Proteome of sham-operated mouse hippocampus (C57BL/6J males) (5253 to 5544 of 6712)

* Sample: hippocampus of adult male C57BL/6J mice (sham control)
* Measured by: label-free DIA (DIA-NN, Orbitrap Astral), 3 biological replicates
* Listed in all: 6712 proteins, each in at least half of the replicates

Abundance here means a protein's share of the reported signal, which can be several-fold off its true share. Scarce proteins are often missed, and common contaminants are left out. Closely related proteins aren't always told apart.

| gene name | description | amount (ppm) |
| --- | --- | --- |
| Ago3 | Protein argonaute-3 | 9 |
| Rapgefl1 | Rap guanine nucleotide exchange factor-like 1 | 9 |
| Bag3 | BAG family molecular chaperone regulator 3 | 9 |
| Ssh3 | Protein phosphatase Slingshot homolog 3 | 9 |
| Gne | Bifunctional UDP-N-acetylglucosamine 2-epimerase/N-acetylmannosamine kinase | 9 |
| Grcc10 | Protein C10 | 9 |
| Ugt1a6 | UDP-glucuronosyltransferase 1A6 | 9 |
| Tbc1d1 | TBC1 domain family member 1 | 9 |
| Gprasp2 | G-protein coupled receptor-associated sorting protein 2 | 9 |
| Arl4c | ADP-ribosylation factor-like protein 4C | 8.9 |
| Aif1 | Allograft inflammatory factor 1 | 8.9 |
| Ankrd13a | Ankyrin repeat domain-containing protein 13A | 8.9 |
| Tpgs1 | Tubulin polyglutamylase complex subunit 1 | 8.9 |
| Commd6 | COMM domain-containing protein 6 | 8.9 |
| Sergef | Secretion-regulating guanine nucleotide exchange factor | 8.9 |
| Abca5 | Cholesterol transporter ABCA5 | 8.9 |
| Rb1cc1 | RB1-inducible coiled-coil protein 1 | 8.9 |
| Dym | Dymeclin | 8.9 |
| Pin4 | Peptidyl-prolyl cis-trans isomerase NIMA-interacting 4 | 8.9 |
| Chadl | Chondroadherin-like protein | 8.9 |
| Tsen15 | tRNA-splicing endonuclease subunit Sen15 | 8.9 |
| Ppp4r3a | Serine/threonine-protein phosphatase 4 regulatory subunit 3A | 8.9 |
| Cog4 | Conserved oligomeric Golgi complex subunit 4 | 8.9 |
| Elp6 | Elongator complex protein 6 | 8.9 |
| Urgcp | Up-regulator of cell proliferation | 8.9 |
| Sh3bp4 | SH3 domain-binding protein 4 | 8.9 |
| Cacul1 | CDK2-associated and cullin domain-containing protein 1 | 8.9 |
| Kifc2 | Kinesin-like protein KIFC2 | 8.9 |
| Thada | tRNA (32-2'-O)-methyltransferase regulator THADA | 8.9 |
| Entpd6 | Ectonucleoside triphosphate diphosphohydrolase 6 | 8.9 |
| Golm2 | Protein GOLM2 | 8.9 |
| Slc25a29 | Mitochondrial basic amino acids transporter | 8.9 |
| Scpep1 | Retinoid-inducible serine carboxypeptidase | 8.9 |
| Tex10 | Testis-expressed protein 10 | 8.9 |
| Tcof1 | Treacle protein | 8.9 |
| Abi3 | ABI gene family member 3 | 8.9 |
| Palld | Palladin | 8.9 |
| Sun2 | SUN domain-containing protein 2 | 8.9 |
| Zeb2 | Zinc finger E-box-binding homeobox 2 | 8.8 |
| Tmem38a | Trimeric intracellular cation channel type A | 8.8 |
| Ubac2 | Ubiquitin-associated domain-containing protein 2 | 8.8 |
| Dnah17 | Dynein axonemal heavy chain 17 | 8.8 |
| Bltp3a | Bridge-like lipid transfer protein family member 3A | 8.8 |
| Lrp11 | Low-density lipoprotein receptor-related protein 11 | 8.8 |
| Prr7 | Proline-rich protein 7 | 8.8 |
| Zc3h7b | Zinc finger CCCH type containing 7B | 8.8 |
| Pbxip1 | Pre-B-cell leukemia transcription factor-interacting protein 1 | 8.8 |
| Aldh1l2 | Mitochondrial 10-formyltetrahydrofolate dehydrogenase | 8.8 |
| Inpp5b | Type II inositol 1,4,5-trisphosphate 5-phosphatase | 8.8 |
| Mta3 | Metastasis-associated protein MTA3 | 8.8 |
| Hdac5 | Histone deacetylase 5 | 8.8 |
| Trip11 | Thyroid hormone receptor interactor 11 | 8.8 |
| Sec24d | SEC24 homolog D, COPII coat complex component | 8.8 |
| Rit2 | GTP-binding protein Rit2 | 8.8 |
| Pggt1b | Geranylgeranyl transferase type-1 subunit beta | 8.7 |
| Gpc6 | Glypican-6 | 8.7 |
| L3hypdh | Trans-L-3-hydroxyproline dehydratase | 8.7 |
| Slc25a24 | Mitochondrial adenyl nucleotide antiporter SLC25A24 | 8.7 |
| Abhd5 | 1-acylglycerol-3-phosphate O-acyltransferase ABHD5 | 8.7 |
| Slc25a13 | Electrogenic aspartate/glutamate antiporter SLC25A13, mitochondrial | 8.7 |
| Nol9 | Polynucleotide 5'-hydroxyl-kinase NOL9 | 8.7 |
| Asphd1 | Aspartate beta-hydroxylase domain-containing protein 1 | 8.7 |
| Hhatl | Protein-cysteine N-palmitoyltransferase HHAT-like protein | 8.7 |
| Fermt3 | Fermitin family homolog 3 | 8.7 |
| Ciao1 | Probable cytosolic iron-sulfur protein assembly protein CIAO1 | 8.7 |
| Nup85 | Nuclear pore complex protein Nup85 | 8.7 |
| Alg11 | GDP-Man:Man(3)GlcNAc(2)-PP-Dol alpha-1,2-mannosyltransferase | 8.7 |
| Rrs1 | Ribosome biogenesis regulatory protein homolog | 8.7 |
| Dido1 | Death-inducer obliterator 1 | 8.7 |
| Stac2 | SH3 and cysteine-rich domain-containing protein 2 | 8.7 |
| Fxn | Frataxin, mitochondrial | 8.6 |
| Kbtbd3 | Kelch repeat and BTB domain-containing protein 3 | 8.6 |
| Xdh | Xanthine dehydrogenase/oxidase | 8.6 |
| Enpep | Glutamyl aminopeptidase | 8.6 |
| Cnot4 | CCR4-NOT transcription complex subunit 4 | 8.6 |
| Tns2 | Tensin-2 | 8.6 |
| Klhl26 | Kelch-like protein 26 | 8.6 |
| Xrcc6 | X-ray repair cross-complementing protein 6 | 8.6 |
| Znf365 | Protein ZNF365 | 8.6 |
| Upf3b | UPF3 regulator of nonsense transcripts homolog B (yeast) | 8.6 |
| Pycard | Apoptosis-associated speck-like protein containing a CARD | 8.6 |
| Cc2d1b | Coiled-coil and C2 domain-containing protein 1B | 8.6 |
| Arid2 | AT-rich interactive domain-containing protein 2 | 8.6 |
| Wwc1 | Protein KIBRA | 8.6 |
| Fam13c | Protein FAM13C | 8.6 |
| Baz1b | Tyrosine-protein kinase BAZ1B | 8.6 |
| Mrpl53 | Large ribosomal subunit protein mL53 | 8.6 |
| Atp6v0a2 | V-type proton ATPase 116 kDa subunit a 2 | 8.6 |
| Brd2 | Bromodomain-containing protein 2 | 8.6 |
| Lipa | Lysosomal acid lipase/cholesteryl ester hydrolase | 8.6 |
| Epb41l4b | Erythrocyte membrane protein band 4.1 like 4b | 8.6 |
| Rbm27 | RNA-binding protein 27 | 8.5 |
| Prox1 | Prospero homeobox protein 1 | 8.5 |
| Nat10 | RNA cytidine acetyltransferase | 8.5 |
| Eml6 | Echinoderm microtubule-associated protein-like 6 | 8.5 |
| Parl | Presenilin-associated rhomboid-like protein, mitochondrial | 8.5 |
| Minpp1 | Multiple inositol polyphosphate phosphatase 1 | 8.5 |
| Adh1 | Alcohol dehydrogenase 1 | 8.5 |
| Git2 | ARF GTPase-activating protein GIT2 | 8.5 |
| Cux1 | Homeobox protein cut-like 1 | 8.5 |
| Manba | Beta-mannosidase | 8.5 |
| Ngly1 | Peptide-N(4)-(N-acetyl-beta-glucosaminyl)asparagine amidase | 8.5 |
| Hecw1 | E3 ubiquitin-protein ligase HECW1 | 8.5 |
| Drap1 | Dr1-associated corepressor | 8.5 |
| Vps9d1 | VPS9 domain-containing protein 1 | 8.5 |
| Tmem259 | Membralin | 8.5 |
| Slc13a5 | Na(+)/citrate cotransporter | 8.5 |
| Ryr3 | Ryanodine receptor 3 | 8.5 |
| Tmeff1 | Tomoregulin-1 | 8.5 |
| Fam20b | Glycosaminoglycan xylosylkinase | 8.5 |
| Rhof | Rho-related GTP-binding protein RhoF | 8.5 |
| Arhgap25 | Rho GTPase-activating protein 25 | 8.5 |
| Atxn1 | Ataxin-1 | 8.4 |
| Neurod2 | Neurogenic differentiation factor 2 | 8.4 |
| Ormdl3 | ORM1-like protein 3 | 8.4 |
| Uqcrh | Cytochrome b-c1 complex subunit 6, mitochondrial | 8.4 |
| Mapk14 | Mitogen-activated protein kinase 14 | 8.4 |
| Pank2 | Pantothenate kinase 2, mitochondrial | 8.4 |
| Adcyap1r1 | Pituitary adenylate cyclase-activating polypeptide type I receptor | 8.4 |
| Hmg20a | High mobility group protein 20A | 8.4 |
| Kcnj6 | G protein-activated inward rectifier potassium channel 2 | 8.4 |
| Frs3 | Fibroblast growth factor receptor substrate 3 | 8.4 |
| Stag2 | Cohesin subunit SA-2 | 8.4 |
| Timm10b | Mitochondrial import inner membrane translocase subunit Tim10 B | 8.4 |
| Ift74 | Intraflagellar transport protein 74 homolog | 8.4 |
| Smpd2 | Sphingomyelin phosphodiesterase 2 | 8.4 |
| Alg5 | Dolichyl-phosphate beta-glucosyltransferase | 8.4 |
| Wwc2 | Protein WWC2 | 8.4 |
| Chd2 | Chromodomain-helicase-DNA-binding protein 2 | 8.4 |
| Mul1 | Mitochondrial ubiquitin ligase activator of NFKB 1 | 8.4 |
| Slc25a35 | Solute carrier family 25 member 35 | 8.4 |
| Plk2 | Serine/threonine-protein kinase PLK2 | 8.4 |
| Pi4kb | Phosphatidylinositol 4-kinase beta | 8.4 |
| C8g | Complement component C8 gamma chain | 8.4 |
| Dpf2 | Zinc finger protein ubi-d4 | 8.4 |
| Tmem256 | Transmembrane protein 256 | 8.4 |
| Nadk | NAD kinase | 8.3 |
| Tnrc6b | Trinucleotide repeat-containing gene 6B protein | 8.3 |
| Ipo13 | Importin-13 | 8.3 |
| Irf2bp2 | Interferon regulatory factor 2-binding protein 2 | 8.3 |
| Dnajc27 | DnaJ homolog subfamily C member 27 | 8.3 |
| Ubqln4 | Ubiquilin-4 | 8.3 |
| Prkab1 | 5'-AMP-activated protein kinase subunit beta-1 | 8.3 |
| Ptprt | Receptor-type tyrosine-protein phosphatase T | 8.3 |
| Gnpat | Dihydroxyacetone phosphate acyltransferase | 8.3 |
| Dpcd | Protein DPCD | 8.3 |
| 5730455P16Rik | Protein Njmu-R1 | 8.3 |
| Cog2 | Conserved oligomeric Golgi complex subunit 2 | 8.3 |
| Npc2 | NPC intracellular cholesterol transporter 2 | 8.3 |
| Ltn1 | E3 ubiquitin-protein ligase listerin | 8.2 |
| Ccm2 | Cerebral cavernous malformations protein 2 homolog | 8.2 |
| Rnf181 | E3 ubiquitin-protein ligase RNF181 | 8.2 |
| Rnf39 | Ring finger protein 39 | 8.2 |
| Myo1e | Unconventional myosin-Ie | 8.2 |
| Tcaf1 | TRPM8 channel-associated factor 1 | 8.2 |
| Nelfcd | Negative elongation factor D | 8.2 |
| Kctd21 | BTB/POZ domain-containing protein KCTD21 | 8.2 |
| Sugp1 | SURP and G-patch domain-containing protein 1 | 8.2 |
| Golga1 | Golgin subfamily A member 1 | 8.2 |
| Fbxo45 | F-box/SPRY domain-containing protein 1 | 8.2 |
| Tdrd3 | Tudor domain-containing protein 3 | 8.2 |
| Pik3cb | Phosphatidylinositol 4,5-bisphosphate 3-kinase catalytic subunit beta isoform | 8.2 |
| Frmpd4 | FERM and PDZ domain-containing protein 4 | 8.2 |
| Lrrc4 | Leucine-rich repeat-containing protein 4 | 8.2 |
| Lrrc8d | Volume-regulated anion channel subunit LRRC8D | 8.2 |
| Map4k4 | Mitogen-activated protein kinase kinase kinase kinase 4 | 8.2 |
| Smg9 | Nonsense-mediated mRNA decay factor SMG9 | 8.1 |
| Dync2i1 | Cytoplasmic dynein 2 intermediate chain 1 | 8.1 |
| Dcaf12l1 | DDB1- and CUL4-associated factor 12-like protein 1 | 8.1 |
| Pgghg | Protein-glucosylgalactosylhydroxylysine glucosidase | 8.1 |
| Limk1 | LIM domain kinase 1 | 8.1 |
| Guf1 | Translation factor Guf1, mitochondrial | 8.1 |
| Enpp4 | Bis(5'-adenosyl)-triphosphatase enpp4 | 8.1 |
| Smg1 | Serine/threonine-protein kinase SMG1 | 8.1 |
| Tor1b | Torsin-1B | 8.1 |
| Nsg2 | Neuronal vesicle trafficking-associated protein 2 | 8.1 |
| Ano8 | Anoctamin-8 | 8.1 |
| Cnnm3 | Metal transporter CNNM3 | 8.1 |
| Rnf34 | E3 ubiquitin-protein ligase RNF34 | 8.1 |
| Dffa | DNA fragmentation factor subunit alpha | 8.1 |
| Cbln1 | Cerebellin-1 | 8.1 |
| Ablim3 | Actin-binding LIM protein 3 | 8.1 |
| Nub1 | NEDD8 ultimate buster 1 | 8.1 |
| Bod1l | Biorientation of chromosomes in cell division protein 1-like 1 | 8.1 |
| Arhgef26 | Rho guanine nucleotide exchange factor 26 | 8.1 |
| Ctu1 | Cytoplasmic tRNA 2-thiolation protein 1 | 8.1 |
| Actmap | Actin maturation protease | 8.1 |
| Hif1an | Hypoxia-inducible factor 1-alpha inhibitor | 8.1 |
| Trmt1 | tRNA (guanine(26)-N(2))-dimethyltransferase | 8 |
| Tmem245 | Transmembrane protein 245 | 8 |
| Pik3ca | Phosphatidylinositol 4,5-bisphosphate 3-kinase catalytic subunit alpha isoform | 8 |
| Pnkp | Bifunctional polynucleotide phosphatase/kinase | 8 |
| Cebpzos | Protein CEBPZOS | 8 |
| Golm1 | Golgi membrane protein 1 | 8 |
| Zcchc8 | Zinc finger CCHC domain-containing protein 8 | 8 |
| Synm | Synemin | 8 |
| Xab2 | Pre-mRNA-splicing factor SYF1 | 8 |
| Keap1 | Kelch-like ECH-associated protein 1 | 8 |
| Cables2 | CDK5 and ABL1 enzyme substrate 2 | 8 |
| Tnfaip8l2 | Tumor necrosis factor alpha-induced protein 8-like protein 2 | 8 |
| Kif21b | Kinesin-like protein KIF21B | 8 |
| Gprin3 | G protein-regulated inducer of neurite outgrowth 3 | 8 |
| Tor1a | Torsin-1A | 8 |
| Tmem222 | Transmembrane protein 222 | 8 |
| Nr2f1 | COUP transcription factor 1 | 8 |
| Fbxw11 | F-box/WD repeat-containing protein 11 | 7.9 |
| Tmem165 | Putative divalent cation/proton antiporter TMEM165 | 7.9 |
| Lss | Lanosterol synthase | 7.9 |
| Prpf40b | Pre-mRNA-processing factor 40 homolog B | 7.9 |
| Ints3 | Integrator complex subunit 3 | 7.9 |
| Sbf2 | Myotubularin-related protein 13 | 7.9 |
| Lipe | Hormone-sensitive lipase | 7.9 |
| Nacad | NAC-alpha domain-containing protein 1 | 7.9 |
| Tm9sf1 | Transmembrane 9 superfamily member 1 | 7.9 |
| Mela | Gag-Pol polyprotein | 7.9 |
| Arhgef25 | Rho guanine nucleotide exchange factor 25 | 7.9 |
| Ttc39b | Tetratricopeptide repeat protein 39B | 7.9 |
| Sil1 | Nucleotide exchange factor SIL1 | 7.9 |
| Jakmip2 | Janus kinase and microtubule interacting protein 2 | 7.9 |
| Meak7 | MTOR-associated protein MEAK7 | 7.9 |
| Tmem126b | Complex I assembly factor TMEM126B, mitochondrial | 7.9 |
| Npdc1 | Neural proliferation differentiation and control protein 1 | 7.9 |
| Rdh16 | Retinol dehydrogenase 16 | 7.9 |
| Mpz | Myelin protein P0 | 7.9 |
| Hycc1 | Hyccin | 7.8 |
| Bbs2 | BBSome complex member BBS2 | 7.8 |
| Ig | Immunoglobulin kappa variable 3-7 | 7.8 |
| Pnpla6 | Patatin-like phospholipase domain-containing protein 6 | 7.8 |
| Exosc8 | Exosome complex component RRP43 | 7.8 |
| Dcp1a | mRNA-decapping enzyme 1A | 7.8 |
| Mkln1 | Muskelin | 7.8 |
| Polr3f | DNA-directed RNA polymerase III subunit RPC6 | 7.8 |
| Tap2 | Antigen peptide transporter 2 | 7.8 |
| Afg3l1 | Mitochondrial inner membrane m-AAA protease component AFG3L1 | 7.8 |
| Rnf31 | E3 ubiquitin-protein ligase RNF31 | 7.8 |
| Camkmt | Calmodulin-lysine N-methyltransferase | 7.8 |
| Plpp4 | Phospholipid phosphatase 4 | 7.8 |
| Rnf40 | E3 ubiquitin-protein ligase BRE1B | 7.7 |
| Igkv12-44 | Immunoglobulin kappa variable 12-44 | 7.7 |
| Rbbp5 | Retinoblastoma-binding protein 5 | 7.7 |
| Tmem178a | Transmembrane protein 178A | 7.7 |
| Ergic2 | Endoplasmic reticulum-Golgi intermediate compartment protein 2 | 7.7 |
| Cggbp1 | CGG triplet repeat-binding protein 1 | 7.7 |
| Plekha1 | Pleckstrin homology domain-containing family A member 1 | 7.7 |
| Kctd3 | BTB/POZ domain-containing protein KCTD3 | 7.7 |
| Ssh2 | Protein phosphatase Slingshot homolog 2 | 7.7 |
| Map4k2 | Mitogen-activated protein kinase kinase kinase kinase 2 | 7.7 |
| Etnk1 | Ethanolamine kinase 1 | 7.7 |
| Slit2 | Slit homolog 2 protein | 7.7 |
| Pkn2 | Serine/threonine-protein kinase N2 | 7.7 |
| Hgh1 | Protein HGH1 homolog | 7.7 |
| Ppwd1 | Peptidylprolyl isomerase domain and WD repeat-containing protein 1 | 7.7 |
| Tbc1d7 | TBC1 domain family member 7 | 7.7 |
| Sema5a | Semaphorin-5A | 7.7 |
| Phyhd1 | Phytanoyl-CoA dioxygenase domain-containing protein 1 | 7.7 |
| Gm56451 | Predicted gene, 56451 | 7.7 |
| Inppl1 | Phosphatidylinositol 3,4,5-trisphosphate 5-phosphatase 2 | 7.7 |
| Trmu | Mitochondrial tRNA-specific 2-thiouridylase 1 | 7.7 |
| Sh3rf1 | E3 ubiquitin-protein ligase SH3RF1 | 7.7 |
| Akap11 | A kinase anchor protein 11 | 7.6 |
| Pcyt1b | Choline-phosphate cytidylyltransferase B | 7.6 |
| Bbs1 | BBSome complex member BBS1 | 7.6 |
| Phlda3 | Pleckstrin homology-like domain family A member 3 | 7.6 |
| Serping1 | Plasma protease C1 inhibitor | 7.6 |
| Tbc1d23 | TBC1 domain family member 23 | 7.6 |
| Urm1 | Ubiquitin-related modifier 1 | 7.6 |
| Tgfbrap1 | Transforming growth factor-beta receptor-associated protein 1 | 7.6 |
| Phlpp1 | PH domain leucine-rich repeat-containing protein phosphatase 1 | 7.6 |
| Wsb2 | WD repeat and SOCS box-containing protein 2 | 7.6 |
| Ptcd2 | Pentatricopeptide repeat-containing protein 2, mitochondrial | 7.6 |
| Ptpn6 | Tyrosine-protein phosphatase non-receptor type 6 | 7.6 |
| Pld2 | Phospholipase D2 | 7.6 |
| Ddx20 | Probable ATP-dependent RNA helicase DDX20 | 7.6 |
| Cdc73 | Parafibromin | 7.6 |
| Igkv4-61 | Immunoglobulin kappa chain variable 4-61 | 7.6 |
| Tspo | Translocator protein | 7.6 |
| Phactr4 | Phosphatase and actin regulator 4 | 7.6 |
| Arhgef28 | Rho guanine nucleotide exchange factor 28 | 7.5 |
| Unc79 | Protein unc-79 homolog | 7.5 |
| Ints7 | Integrator complex subunit 7 | 7.5 |
| Gcsh | Glycine cleavage system H protein, mitochondrial | 7.5 |
| Phax | Phosphorylated adapter RNA export protein | 7.5 |
| Rtn4rl1 | Reticulon-4 receptor-like 1 | 7.5 |
| Prag1 | Inactive tyrosine-protein kinase PRAG1 | 7.5 |
| Fzd2 | Frizzled-2 | 7.5 |
| Smpdl3b | Acid sphingomyelinase-like phosphodiesterase 3b | 7.5 |
| Cfb | Complement factor B | 7.5 |
| Lgals3 | Galectin-3 | 7.5 |
| Camta2 | Calmodulin-binding transcription activator 2 | 7.5 |
| Ctbs | Di-N-acetylchitobiase | 7.5 |
| Dnajc30 | DnaJ homolog subfamily C member 30, mitochondrial | 7.5 |
| Ythdc1 | YTH domain-containing protein 1 | 7.4 |